# PC 37:8

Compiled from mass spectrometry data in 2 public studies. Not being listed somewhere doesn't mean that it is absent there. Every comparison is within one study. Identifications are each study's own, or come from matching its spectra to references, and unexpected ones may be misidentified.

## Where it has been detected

mPDAC1 cells (Mus musculus): 1 study
pancreatic cancer cells (Mus musculus): 1 study
blood serum (Rattus norvegicus): 1 study

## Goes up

alpha-eleostearic acid (50 uM, 24 h) vs vehicle, in RPMI — mouse pancreatic ductal adenocarcinoma mPDAC1 cells cultured in RPMI — 4.1x (n=3)
alpha-eleostearic acid (50 uM, 24 h) vs vehicle, in TIFM — mouse pancreatic ductal adenocarcinoma mPDAC1 cells cultured in tumor interstitial fluid medium (TIFM) — 17x (n=3)
alpha-eleostearic acid (50 uM, 24 h) vs vehicle, in TIFM plus arginine — mouse pancreatic ductal adenocarcinoma mPDAC1 cells cultured in TIFM supplemented with arginine (1.149 mM) — 11x (n=3)
tung oil-BSA vs fatty acid-free BSA, cells in TIFM — mouse mPDAC1 pancreatic cancer cells cultured in TIFM (tumor interstitial fluid medium) — 5x (n=3)
lipid-depleted vs lipid-replete serum, in TIFM — KrasG12D; Trp53-null mouse pancreatic ductal adenocarcinoma cells (mPDAC1) cultured in TIFM — 2.3x (n=3)